## AMP deaminase 2 (Ampd2), Mus musculus (entries 1 to 166 of 332)

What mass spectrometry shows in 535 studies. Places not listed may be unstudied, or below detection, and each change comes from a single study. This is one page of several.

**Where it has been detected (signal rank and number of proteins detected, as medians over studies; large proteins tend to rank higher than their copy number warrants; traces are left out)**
• quadriceps muscle [#47 of 4000 (1 study)]
• spermatogonia [#370 of 5900 (2 studies, 210 to 530)]
• thalamus [#580 of 8800 (1 study)]
• NSC-34 cells [#540 of 6300 (1 study)]
• RAW264.7 cells [#600 of 5300 (3 studies, 490 to 720)]
• N9 microglia [#680 of 6300 (1 study)]
• midbrain [#630 of 5100 (1 study)]
• BMA3.1A7 cells [#680 of 5500 (1 study)]
• Th2 cells [#790 of 7200 (2 studies, 660 to 910)]
• bone marrow neutrophils [#610 of 4000 (3 studies, 370 to 1200)]
• pancreatic islets [#770 of 5700 (6 studies, 370 to 1700)]
• podocytes [#950 of 7400 (1 study)]
• olfactory bulb [#680 of 3600 (3 studies, 400 to 1100)]
• bone marrow inflammatory monocytes [#940 of 6700 (1 study)]
• pancreas [#800 of 4800 (4 studies, 210 to 1500)]
• mast cells [#950 of 6600 (1 study)]
• activated CD4+ T cells [#800 of 4600 (2 studies)]
• MIN6 cells [#880 of 5600 (2 studies, 760 to 1000)]
• B16 cells [#910 of 5600 (1 study)]
• spermatocytes [#1100 of 7000 (1 study)]
• cortical astrocytes [#1100 of 6500 (1 study)]
• immortalized macrophages [#790 of 3400 (2 studies, 610 to 970)]
• LLC cells [#1000 of 5500 (1 study)]
• synovial fluid cells [#780 of 3100 (1 study)]
• immortalized bone marrow-derived macrophages [#930 of 4400 (5 studies, 880 to 1200)]
• cone photoreceptors [#480 of 1100 (1 study)]
• lung adenocarcinoma cells [#1100 of 5500 (1 study)]
• lymph node T cells [#1200 of 7000 (1 study)]
• bEnd.3 cells [#1100 of 5300 (2 studies, 760 to 1300)]
• blood progenitor cells [#1300 of 8300 (1 study)]
• ventral tegmental area [#850 of 3200 (1 study)]
• Ba/F3 cells [#1100 of 5300 (2 studies, 960 to 1300)]
• AML cells [#1200 of 5600 (1 study)]
• IMG microglial cells [#1400 of 7700 (2 studies)]
• astrocytes [#1300 of 6800 (2 studies, 1200 to 1400)]
• spinal cord [#920 of 3400 (4 studies, 500 to 1600)]
• lung fibroblasts [#1400 of 7100 (1 study)]
• nucleus accumbens [#1200 of 5400 (1 study)]
• forearm bone [#1300 of 6400 (1 study)]
• pelvis [#1300 of 6100 (1 study)]
• dorsal root ganglion [#1500 of 7900 (3 studies, 1400 to 3600)]
• lung neutrophils [#1100 of 4000 (2 studies, 680 to 1500)]
• tenocytes [#1300 of 6200 (1 study)]
• MH22a cells [#1400 of 6300 (1 study)]
• BV-2 cells [#1300 of 6000 (5 studies, 700 to 1800)]
• RAW264.7 cells (Mus musculus with Streptococcus suis) [#920 of 2800 (1 study)]
• femur [#1400 of 6200 (1 study)]
• Paneth cells (Mus musculus with Salmonella enterica) [#1200 of 4600 (1 study)]
• calvaria [#1200 of 4600 (1 study)]
• neuroblastoma tumor [#1600 of 8200 (2 studies, 1500 to 1700)]
• hypothalamus [#1100 of 3900 (9 studies, middle half 980 to 1200)]
• Paneth cells [#1200 of 4600 (1 study)]
• striatum [#1400 of 5700 (7 studies, 800 to 2000)]
• leukemia stem cells [#1400 of 6100 (2 studies, 1000 to 1900)]
• preMegE bone marrow progenitors [#1200 of 4200 (1 study)]
• gonadal white adipocytes [#1700 of 7600 (1 study)]
• pancreatic epithelial cells [#1400 of 5400 (1 study)]
• cytotoxic T cells [#1600 of 6600 (5 studies, 1200 to 2300)]
• blood basophils [#1200 of 3700 (1 study)]
• Neuro-2a cells [#1400 of 5200 (4 studies, 1200 to 2600)]
• hematopoietic progenitor cells [#1600 of 6600 (1 study)]
• brain [#1400 of 5000 (42 studies, middle half 1100 to 1600)]
• forebrain [#1700 of 7600 (1 study)]
• NIH-3T3 cells [#1400 of 5300 (6 studies, 500 to 3000)]
• neural retina [#1600 of 6200 (2 studies, 1400 to 1800)]
• prefrontal cortex [#1500 of 5600 (4 studies, 1000 to 1900)]
• cultured hippocampal neurons [#1300 of 4400 (1 study)]
• blood myeloid cells [#1600 of 6000 (1 study)]
• fibroblasts [#1600 of 6400 (2 studies, 1100 to 2100)]
• J774A.1 cells [#1600 of 5900 (1 study)]
• somites [#1800 of 7500 (1 study)]
• retina [#1400 of 4500 (10 studies, middle half 990 to 1700)]
• bone marrow [#1600 of 6200 (3 studies, 1400 to 2200)]
• ML-1 cells [#1700 of 7000 (1 study)]
• embryo head [#1800 of 7400 (1 study)]
• hippocampus [#1400 of 4300 (38 studies, middle half 1100 to 1600)]
• liver sinusoidal endothelial cells [#1700 of 6500 (1 study)]
• naive CD4+ T cells [#1400 of 4200 (2 studies, 1300 to 1500)]
• CGR8 cells [#1700 of 6000 (1 study)]
• cerebellum [#1400 of 4500 (10 studies, middle half 1200 to 1700)]
• skin fibroblasts [#1600 of 5400 (1 study)]
• B16-F10 cells [#1900 of 7400 (1 study)]
• lineage-negative bone marrow cells [#1400 of 4000 (1 study)]
• corpus callosum [#1600 of 5100 (2 studies, 1400 to 1700)]
• LM3 cells [#1700 of 5800 (1 study)]
• dentate gyrus [#1300 of 3800 (2 studies, 670 to 2000)]
• posterior presomitic mesoderm [#1900 of 7400 (1 study)]
• anterior presomitic mesoderm [#1900 of 7500 (1 study)]
• preCFU-E bone marrow progenitors [#1500 of 4400 (1 study)]
• cancer-associated fibroblasts [#1700 of 5500 (1 study)]
• activated splenocytes [#1600 of 5000 (1 study)]
• C2C12 cells [#1800 of 6100 (2 studies, 1400 to 2200)]
• forebrain excitatory neurons [#1600 of 4700 (1 study)]
• glomeruli [#2300 of 9700 (1 study)]
• mIMCD-3 cells [#1700 of 5100 (2 studies, 1400 to 1900)]
• thymus [#2100 of 7800 (3 studies, 1600 to 2300)]
• embryonic fibroblasts [#1900 of 6400 (19 studies, middle half 1400 to 2200)]
• spinal cord macrophages [#2200 of 8400 (1 study)]
• CLU177 cells [#1500 of 4100 (1 study)]
• Hoxb8-derived neutrophils [#1500 of 3900 (1 study)]
• NCU10K cells [#1500 of 3600 (1 study)]
• small cell lung cancer cells [#1900 of 5700 (1 study)]
• CD4+ T cells [#2100 of 7100 (7 studies, 1800 to 2800)]
• MutuDC cells [#2000 of 6400 (1 study)]
• hippocampal neurons [#2100 of 7300 (2 studies, 2000 to 2300)]
• preosteoclasts [#1900 of 5600 (1 study)]
• reticulocytes [#1100 of 2000 (1 study)]
• CD8+ T cells [#2000 of 6500 (15 studies, middle half 1800 to 2200)]
• frontal cortex [#1900 of 5400 (2 studies, 1600 to 2100)]
• Th17 cells [#1700 of 4600 (2 studies, 1400 to 2100)]
• CT26 cells [#1200 of 2100 (1 study)]
• T cells [#2100 of 6800 (2 studies, 1800 to 2400)]
• MPC3 cells [#1300 of 2500 (1 study)]
• lung tumor-derived cells [#1100 of 1800 (1 study)]
• cerebral cortex [#1800 of 5000 (13 studies, middle half 1100 to 1900)]
• hepatocytes [#2300 of 7600 (3 studies, 1500 to 4300)]
• head [#2000 of 5800 (1 study)]
• late 2-cell embryo [#1900 of 5200 (2 studies)]
• bone marrow-derived macrophages [#2100 of 6200 (7 studies, 820 to 3600)]
• spinal cord neural stem cells [#1900 of 5400 (1 study)]
• nucleus pulposus [#1700 of 4300 (1 study)]
• sciatic nerve [#2100 of 6400 (5 studies, 1600 to 2900)]
• thoracic aorta [#2400 of 7900 (1 study)]
• cortico-hippocampal neurons [#1700 of 3800 (1 study)]
• hepatoma cells [#2500 of 8600 (1 study)]
• aorta [#1800 of 4400 (3 studies, 1500 to 2600)]
• γδT17 cells [#2100 of 6100 (1 study)]
• spleen [#2300 of 6600 (11 studies, middle half 2100 to 3100)]
• primary neurons [#2700 of 9200 (1 study)]
• T-cell blasts [#1800 of 4100 (1 study)]
• inhibitory forebrain neurons [#1800 of 3800 (1 study)]
• MII oocytes [#2100 of 5200 (2 studies, 1900 to 2200)]
• cardiac outflow tract [#2300 of 6200 (1 study)]
• late 1-cell embryo [#2100 of 5200 (2 studies, 2000 to 2200)]
• ovary [#2400 of 6900 (2 studies, 2100 to 2700)]
• MEF cells [#2100 of 5100 (1 study)]
• granulosa cells [#1700 of 3200 (1 study)]
• reprogrammed hepatocytes [#1800 of 3800 (1 study)]
• monocytic MDSCs [#1300 of 1900 (1 study)]
• blood plasma [#1500 of 2400 (1 study)]
• pancreatic cancer organoids [#2200 of 5100 (1 study)]
• adipose tissue [#2500 of 6500 (1 study)]
• peritoneal exudate cells [#2100 of 4700 (1 study)]
• intestinal organoids [#2300 of 5300 (2 studies, 1700 to 2800)]
• Hoxb8 progenitor cells [#2200 of 4800 (1 study)]
• bone marrow-derived dendritic cells [#1700 of 2900 (2 studies, 1600 to 1700)]
• AML12 cells [#2000 of 4100 (3 studies, 1800 to 2100)]
• liver [#2300 of 5400 (61 studies, middle half 2000 to 2700)]
• neocortex [#2300 of 5100 (1 study)]
• glomerulus [#2500 of 6300 (3 studies, 2500 to 3800)]
• activated B cells [#2800 of 7800 (2 studies, 1900 to 3700)]
• lung tumor [#2300 of 5000 (2 studies, 1700 to 2800)]
• embryo [#2400 of 5400 (2 studies, 2200 to 2500)]
• bone marrow-derived dendritic cells (Mus musculus with Murine coronavirus) [#1600 of 2600 (1 study)]
• muscle stem cells [#2500 of 5900 (2 studies, 2000 to 2900)]
• fetal liver HSPCs [#2000 of 3800 (1 study)]
• primary myoblasts [#2500 of 6000 (1 study)]
• embryonic stem cells [#2300 of 5200 (21 studies, middle half 1800 to 2700)]
• induced regulatory T cells [#2000 of 3800 (1 study)]
• peritoneal macrophages [#2700 of 6800 (1 study)]
• Hoxb8-FL cells [#1700 of 2600 (1 study)]
• cultured microglia [#2800 of 7000 (1 study)]
• pancreatic cancer cells [#2800 of 7100 (1 study)]
• iKras PDAC cells [#2400 of 5100 (1 study)]
• colon [#2900 of 7500 (5 studies, 1700 to 4200)]
• cortex [#1900 of 3400 (2 studies, 1700 to 2200)]